SA1 LD34181p in Drosophila melanogaster

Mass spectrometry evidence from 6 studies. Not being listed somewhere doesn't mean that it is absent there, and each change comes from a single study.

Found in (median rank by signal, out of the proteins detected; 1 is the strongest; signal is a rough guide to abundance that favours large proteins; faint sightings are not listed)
- S2R+ cells [#1200 of 4200 (1 study)]
- prepupa [#3600 of 6900 (1 study)]
- head [#3600 of 5800 (2 studies, 3400 to 3900)]

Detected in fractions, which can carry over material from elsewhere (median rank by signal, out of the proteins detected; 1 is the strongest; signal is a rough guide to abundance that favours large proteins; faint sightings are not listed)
- Kc167 cells, nucleus [#640 of 3600 (1 study)]
- embryo, nucleus [#1000 of 3600 (1 study)]